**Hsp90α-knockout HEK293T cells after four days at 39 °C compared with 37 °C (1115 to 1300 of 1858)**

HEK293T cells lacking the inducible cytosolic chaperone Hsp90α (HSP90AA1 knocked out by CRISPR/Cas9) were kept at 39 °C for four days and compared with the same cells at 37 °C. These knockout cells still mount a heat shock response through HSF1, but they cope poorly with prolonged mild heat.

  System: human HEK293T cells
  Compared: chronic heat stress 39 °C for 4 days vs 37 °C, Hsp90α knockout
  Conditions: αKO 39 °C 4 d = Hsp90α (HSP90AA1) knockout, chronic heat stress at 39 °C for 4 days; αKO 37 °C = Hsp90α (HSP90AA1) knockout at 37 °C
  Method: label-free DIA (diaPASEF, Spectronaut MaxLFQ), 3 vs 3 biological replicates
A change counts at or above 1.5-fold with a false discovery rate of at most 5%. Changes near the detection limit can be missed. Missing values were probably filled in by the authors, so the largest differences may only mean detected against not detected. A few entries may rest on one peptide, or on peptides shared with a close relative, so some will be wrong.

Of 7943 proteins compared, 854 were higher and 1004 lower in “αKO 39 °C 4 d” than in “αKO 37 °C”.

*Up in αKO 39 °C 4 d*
  F11R Junctional adhesion molecule A [1.7-fold, 3/3 agree]
  RSRC1 Serine/Arginine-related protein 53 [1.7-fold, 3/3 agree]
  CHID1 Chitinase domain-containing protein 1 [1.7-fold, 3/3 agree]
  ERLIN2 Erlin-2 [1.7-fold, 3/3 agree]
  C1orf226 Uncharacterized protein C1orf226 [1.7-fold, 3/3 agree]
  GUK1 Guanylate kinase [1.7-fold, 3/3 agree]
  DCTD Deoxycytidylate deaminase [1.7-fold, 3/3 agree]
  RCOR3 REST corepressor 3 [1.7-fold, 3/3 agree]
  SEPSECS O-phosphoseryl-tRNA(Sec) selenium transferase [1.7-fold, 3/3 agree]
  MAP7D1 MAP7 domain-containing protein 1 [1.7-fold, 3/3 agree]
  CAMK2D Calcium/calmodulin-dependent protein kinase type II subunit delta [1.7-fold, 3/3 agree]
  HEXIM2 Protein HEXIM2 [1.7-fold, 3/3 agree]
  DPYSL2 Dihydropyrimidinase-related protein 2 [1.7-fold, 3/3 agree]
  TTC39A Tetratricopeptide repeat protein 39A [1.7-fold, 3/3 agree]
  MEAK7 MTOR-associated protein MEAK7 [1.7-fold, 3/3 agree]
  DNM1 Dynamin-1 [1.7-fold, 3/3 agree]
  FLNA Filamin-A [1.7-fold, 3/3 agree]
  ACO2 Aconitate hydratase, mitochondrial [1.7-fold, 3/3 agree]
  CRK Adapter molecule crk [1.7-fold, 3/3 agree]
  HECTD4 Probable E3 ubiquitin-protein ligase HECTD4 [1.7-fold, 3/3 agree]
  UBXN8 UBX domain-containing protein 8 [1.7-fold, 3/3 agree]
  RCN1 Reticulocalbin-1 [1.7-fold, 3/3 agree]
  RAPGEF1 Rap guanine nucleotide exchange factor 1 [1.7-fold, 3/3 agree]
  RETREG2 Reticulophagy regulator 2 [1.7-fold, 3/3 agree]
  FLOT2 Flotillin-2 [1.7-fold, 3/3 agree]
  SYNE2 Nesprin-2 [1.7-fold, 3/3 agree]
  LIN54 Protein lin-54 homolog [1.7-fold, 3/3 agree]
  MTX3 Metaxin-3 [1.6-fold, 3/3 agree]
  ALG9 Alpha-1,2-mannosyltransferase ALG9 [1.6-fold, 3/3 agree]
  GOSR2 Golgi SNAP receptor complex member 2 [1.6-fold, 3/3 agree]
  ABHD5 1-acylglycerol-3-phosphate O-acyltransferase ABHD5 [1.6-fold, 3/3 agree]
  SH3BGRL2 SH3 domain-binding glutamic acid-rich-like protein 2 [1.6-fold, 3/3 agree]
  TSC1 Hamartin [1.6-fold, 3/3 agree]
  SLC35B1 Solute carrier family 35 member B1 [1.6-fold, 3/3 agree]
  TK1 Thymidine kinase [1.6-fold, 3/3 agree]
  TANGO2 Transport and Golgi organization protein 2 homolog [1.6-fold, 3/3 agree]
  PDE4DIP Myomegalin [1.6-fold, 3/3 agree]
  RNF213 E3 ubiquitin-protein ligase RNF213 [1.6-fold, 3/3 agree]
  SEC24D Protein transport protein Sec24D [1.6-fold, 3/3 agree]
  RAB31 Ras-related protein Rab-31 [1.6-fold, 3/3 agree]
  CDS2 Phosphatidate cytidylyltransferase 2 [1.6-fold, 3/3 agree]
  APOBEC3B DNA dC->dU-editing enzyme APOBEC-3B [1.6-fold, 3/3 agree]
  HEXB Beta-hexosaminidase subunit beta [1.6-fold, 3/3 agree]
  MAP1A Microtubule-associated protein 1A [1.6-fold, 3/3 agree]
  TET1 Methylcytosine dioxygenase TET1 [1.6-fold, 3/3 agree]
  PCBD1 Pterin-4-alpha-carbinolamine dehydratase [1.6-fold, 3/3 agree]
  TMX3 Protein disulfide-isomerase TMX3 [1.6-fold, 3/3 agree]
  P3H4 Endoplasmic reticulum protein SC65 [1.6-fold, 3/3 agree]
  NRP1 Neuropilin-1 [1.6-fold, 3/3 agree]
  CEP131 Centrosomal protein of 131 kDa [1.6-fold, 3/3 agree]
  CPE Carboxypeptidase E [1.6-fold, 3/3 agree]
  KDM8 Bifunctional peptidase and arginyl-hydroxylase JMJD5 [1.6-fold, 3/3 agree]
  SCRN3 Secernin-3 [1.6-fold, 3/3 agree]
  CSPG4 Chondroitin sulfate proteoglycan 4 [1.6-fold, 3/3 agree]
  TBCK TBC domain-containing protein kinase-like protein [1.6-fold, 3/3 agree]
  ZDHHC17 Palmitoyltransferase ZDHHC17 [1.6-fold, 3/3 agree]
  FZD2 Frizzled-2 [1.6-fold, 3/3 agree]
  CYLD Ubiquitin carboxyl-terminal hydrolase CYLD [1.6-fold, 3/3 agree]
  CLIC4 Chloride intracellular channel protein 4 [1.6-fold, 3/3 agree]
  UACA Uveal autoantigen with coiled-coil domains and ankyrin repeats [1.6-fold, 3/3 agree]
  RAB33B Ras-related protein Rab-33B [1.6-fold, 3/3 agree]
  PTOV1 Prostate tumor-overexpressed gene 1 protein [1.6-fold, 3/3 agree]
  TACC3 Transforming acidic coiled-coil-containing protein 3 [1.6-fold, 3/3 agree]
  TMEM260 Protein O-mannosyl-transferase TMEM260 [1.6-fold, 3/3 agree]
  SCLY Selenocysteine lyase [1.6-fold, 3/3 agree]
  PIP5K1C Phosphatidylinositol 4-phosphate 5-kinase type-1 gamma [1.6-fold, 3/3 agree]
  LSM6 U6 snRNA-associated Sm-like protein LSm6 [1.6-fold, 3/3 agree]
  PALM Paralemmin-1 [1.6-fold, 3/3 agree]
  ANLN Anillin [1.6-fold, 3/3 agree]
  NUCKS1 Nuclear ubiquitous casein and cyclin-dependent kinase substrate 1 [1.6-fold, 3/3 agree]
  SUFU Suppressor of fused homolog [1.6-fold, 3/3 agree]
  PLOD2 Procollagen-lysine,2-oxoglutarate 5-dioxygenase 2 [1.6-fold, 3/3 agree]
  PAPSS2 Bifunctional 3'-phosphoadenosine 5'-phosphosulfate synthase 2 [1.6-fold, 3/3 agree]
  CALR Calreticulin [1.6-fold, 3/3 agree]
  DNAJA1 DnaJ homolog subfamily A member 1 [1.6-fold, 3/3 agree]
  SNX14 Sorting nexin-14 [1.6-fold, 3/3 agree]
  PGS1 CDP-diacylglycerol--glycerol-3-phosphate 3-phosphatidyltransferase, mitochondrial [1.6-fold, 3/3 agree]
  ARFGEF3 Brefeldin A-inhibited guanine nucleotide-exchange protein 3 [1.6-fold, 3/3 agree]
  TBCEL Tubulin-specific chaperone cofactor E-like protein [1.6-fold, 3/3 agree]
  TOM1L2 TOM1-like protein 2 [1.6-fold, 3/3 agree]
  RRAS Ras-related protein R-Ras [1.6-fold, 3/3 agree]
  HMGA2 High mobility group protein HMGI-C [1.6-fold, 3/3 agree]
  UBE2F NEDD8-conjugating enzyme UBE2F [1.6-fold, 3/3 agree]
  TTYH3 Protein tweety homolog 3 [1.6-fold, 3/3 agree]
  ALG11 GDP-Man:Man(3)GlcNAc(2)-PP-Dol alpha-1,2-mannosyltransferase [1.6-fold, 3/3 agree]
  ZFP36L1 mRNA decay activator protein ZFP36L1 [1.6-fold, 3/3 agree]
  TNFAIP8 Tumor necrosis factor alpha-induced protein 8 [1.6-fold, 3/3 agree]
  RBCK1 RanBP-type and C3HC4-type zinc finger-containing protein 1 [1.6-fold, 3/3 agree]
  HSPA4L Heat shock 70 kDa protein 4L [1.6-fold, 3/3 agree]
  ART5 Ecto-ADP-ribosyltransferase 5 [1.6-fold, 3/3 agree]
  C3orf38 Uncharacterized protein C3orf38 [1.6-fold, 3/3 agree]
  CARS2 Probable cysteine--tRNA ligase, mitochondrial [1.6-fold, 3/3 agree]
  B3GAT3 Galactosylgalactosylxylosylprotein 3-beta-glucuronosyltransferase 3 [1.6-fold, 3/3 agree]

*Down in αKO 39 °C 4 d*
  UBAP2 Ubiquitin-associated protein 2 [1.8-fold, 3/3 agree]
  IRS4 Insulin receptor substrate 4 [1.8-fold, 3/3 agree]
  MAP2K3 Dual specificity mitogen-activated protein kinase kinase 3 [1.8-fold, 3/3 agree]
  LDLR Low-density lipoprotein receptor [1.8-fold, 3/3 agree]
  DNAJC2 DnaJ homolog subfamily C member 2 [1.8-fold, 3/3 agree]
  DHTKD1 2-oxoadipate dehydrogenase complex component E1 [1.8-fold, 3/3 agree]
  NTMT1 N-terminal Xaa-Pro-Lys N-methyltransferase 1 [1.8-fold, 3/3 agree]
  SKIC2 Superkiller complex protein 2 [1.8-fold, 3/3 agree]
  DNMT3B DNA (cytosine-5)-methyltransferase 3B [1.8-fold, 3/3 agree]
  PDCD2L Programmed cell death protein 2-like [1.8-fold, 3/3 agree]
  KCTD3 BTB/POZ domain-containing protein KCTD3 [1.8-fold, 3/3 agree]
  PNPT1 Polyribonucleotide nucleotidyltransferase 1, mitochondrial [1.8-fold, 3/3 agree]
  TBRG4 FAST kinase domain-containing protein 4 [1.8-fold, 3/3 agree]
  NEIL2 Endonuclease 8-like 2 [1.8-fold, 3/3 agree]
  UBLCP1 Ubiquitin-like domain-containing CTD phosphatase 1 [1.8-fold, 3/3 agree]
  TUBGCP5 Gamma-tubulin complex component 5 [1.8-fold, 3/3 agree]
  ZNG1B Zinc-regulated GTPase metalloprotein activator 1B [1.8-fold, 3/3 agree]
  CRYM Ketimine reductase mu-crystallin [1.8-fold, 3/3 agree]
  RAD54L DNA repair and recombination protein RAD54-like [1.8-fold, 3/3 agree]
  WDR12 Ribosome biogenesis protein WDR12 [1.8-fold, 3/3 agree]
  SLC7A3 Cationic amino acid transporter 3 [1.8-fold, 3/3 agree]
  DNA2 DNA replication ATP-dependent helicase/nuclease DNA2 [1.8-fold, 3/3 agree]
  ALG1 Chitobiosyldiphosphodolichol beta-mannosyltransferase [1.8-fold, 3/3 agree]
  NEK3 Serine/threonine-protein kinase Nek3 [1.8-fold, 3/3 agree]
  NDRG1 Protein NDRG1 [1.8-fold, 3/3 agree]
  MRPL48 Large ribosomal subunit protein mL48 [1.8-fold, 3/3 agree]
  FECH Ferrochelatase, mitochondrial [1.8-fold, 3/3 agree]
  MRPL35 Large ribosomal subunit protein bL35m [1.8-fold, 3/3 agree]
  MRPS18C Small ribosomal subunit protein bS18m [1.8-fold, 3/3 agree]
  LSS Lanosterol synthase [1.8-fold, 3/3 agree]
  ERI1 3'-5' exoribonuclease 1 [1.8-fold, 3/3 agree]
  RPP25L Ribonuclease P protein subunit p25-like protein [1.8-fold, 3/3 agree]
  ANP32E Acidic leucine-rich nuclear phosphoprotein 32 family member E [1.7-fold, 3/3 agree]
  ZUP1 Zinc finger-containing ubiquitin peptidase 1 [1.7-fold, 3/3 agree]
  USP42 Ubiquitin carboxyl-terminal hydrolase 42 [1.7-fold, 3/3 agree]
  ZNF146 Zinc finger protein OZF [1.7-fold, 3/3 agree]
  DDX55 ATP-dependent RNA helicase DDX55 [1.7-fold, 3/3 agree]
  ALKBH2 DNA oxidative demethylase ALKBH2 [1.7-fold, 3/3 agree]
  YRDC Threonylcarbamoyl-AMP synthase [1.7-fold, 3/3 agree]
  MTIF2 Translation initiation factor IF-2, mitochondrial [1.7-fold, 3/3 agree]
  RWDD4 RWD domain-containing protein 4 [1.7-fold, 3/3 agree]
  SRPK1 SRSF protein kinase 1 [1.7-fold, 3/3 agree]
  CEP57 Centrosomal protein of 57 kDa [1.7-fold, 3/3 agree]
  PPP4R3B Serine/threonine-protein phosphatase 4 regulatory subunit 3B [1.7-fold, 3/3 agree]
  CORO2A Coronin-2A [1.7-fold, 3/3 agree]
  PSMG1 Proteasome assembly chaperone 1 [1.7-fold, 3/3 agree]
  PTTG1 Securin [1.7-fold, 3/3 agree]
  PA2G4 Proliferation-associated protein 2G4 [1.7-fold, 3/3 agree]
  TBL2 Transducin beta-like protein 2 [1.7-fold, 3/3 agree]
  DOCK11 Dedicator of cytokinesis protein 11 [1.7-fold, 3/3 agree]
  TRMT5 tRNA (guanine(37)-N(1))-methyltransferase [1.7-fold, 3/3 agree]
  PLCD3 1-phosphatidylinositol 4,5-bisphosphate phosphodiesterase delta-3 [1.7-fold, 3/3 agree]
  KNTC1 Kinetochore-associated protein 1 [1.7-fold, 3/3 agree]
  NHSL1 NHS-like protein 1 [1.7-fold, 3/3 agree]
  RHOB Rho-related GTP-binding protein RhoB [1.7-fold, 3/3 agree]
  DCLK1 Serine/threonine-protein kinase DCLK1 [1.7-fold, 3/3 agree]
  SPG11 Spatacsin [1.7-fold, 3/3 agree]
  ZNF462 Zinc finger protein 462 [1.7-fold, 3/3 agree]
  TRMT11 tRNA (guanine(10)-N(2))-methyltransferase TRMT11 [1.7-fold, 3/3 agree]
  SLC39A10 Zinc transporter ZIP10 [1.7-fold, 3/3 agree]
  INIP SOSS complex subunit C [1.7-fold, 3/3 agree]
  RBM28 RNA-binding protein 28 [1.7-fold, 3/3 agree]
  MRPL40 Large ribosomal subunit protein mL40 [1.7-fold, 3/3 agree]
  IMP4 U3 small nucleolar ribonucleoprotein protein IMP4 [1.7-fold, 3/3 agree]
  IFT172 Intraflagellar transport protein 172 homolog [1.7-fold, 3/3 agree]
  RPS6KB2 Ribosomal protein S6 kinase beta-2 [1.7-fold, 3/3 agree]
  ZKSCAN4 Zinc finger protein with KRAB and SCAN domains 4 [1.7-fold, 3/3 agree]
  MRPL28 Large ribosomal subunit protein bL28m [1.7-fold, 3/3 agree]
  MTG1 Mitochondrial ribosome-associated GTPase 1 [1.7-fold, 3/3 agree]
  PRIM1 DNA primase small subunit [1.7-fold, 3/3 agree]
  NCS1 Neuronal calcium sensor 1 [1.7-fold, 3/3 agree]
  ANKRD39 Ankyrin repeat domain-containing protein 39 [1.7-fold, 3/3 agree]
  QTRT2 Queuine tRNA-ribosyltransferase accessory subunit 2 [1.7-fold, 3/3 agree]
  NT5C3A Cytosolic 5'-nucleotidase 3A [1.7-fold, 3/3 agree]
  CSNK1G3 Casein kinase I isoform gamma-3 [1.7-fold, 3/3 agree]
  RPS27 Small ribosomal subunit protein eS27 [1.7-fold, 3/3 agree]
  DDX18 ATP-dependent RNA helicase DDX18 [1.7-fold, 3/3 agree]
  SDAD1 Protein SDA1 homolog [1.7-fold, 3/3 agree]
  HPS3 BLOC-2 complex member HPS3 [1.7-fold, 3/3 agree]
  IFT46 Intraflagellar transport protein 46 homolog [1.7-fold, 3/3 agree]
  RPL36A/RPL36AL Large ribosomal subunit protein eL42 [1.7-fold, 3/3 agree]
  MAN2C1 Alpha-mannosidase 2C1 [1.7-fold, 3/3 agree]
  METTL26 Methyltransferase-like 26 [1.7-fold, 3/3 agree]
  ANAPC4 Anaphase-promoting complex subunit 4 [1.7-fold, 3/3 agree]
  TAF1D TATA box-binding protein-associated factor RNA polymerase I subunit D [1.7-fold, 3/3 agree]
  CWF19L1 CWF19-like protein 1 [1.7-fold, 3/3 agree]
  ZNF445 Zinc finger protein 445 [1.7-fold, 3/3 agree]
  SLC7A6 Y+L amino acid transporter 2 [1.7-fold, 3/3 agree]
  PUS1 Pseudouridylate synthase 1 homolog [1.7-fold, 3/3 agree]
  MRPL55 Large ribosomal subunit protein mL55 [1.7-fold, 3/3 agree]
  SLBP Histone RNA hairpin-binding protein [1.7-fold, 3/3 agree]
  CLK3 Dual specificity protein kinase CLK3 [1.7-fold, 3/3 agree]
  C1orf21 Uncharacterized protein C1orf21 [1.7-fold, 3/3 agree]